## VPS26 endosomal protein sorting factor C (VPS26C) in Chlorocebus sabaeus [A0A0D9R836]

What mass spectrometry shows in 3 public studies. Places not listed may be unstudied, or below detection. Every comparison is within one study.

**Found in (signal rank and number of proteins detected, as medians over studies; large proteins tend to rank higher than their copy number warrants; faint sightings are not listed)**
Vero E6 cells — #2900 of 5100 (2 studies, 2600 to 3200)
Vero E6 cells (Chlorocebus sabaeus with Severe acute respiratory syndrome coronavirus 2) — #3200 of 6100 (1 study)
COS-7 cells — #4100 of 7900 (1 study)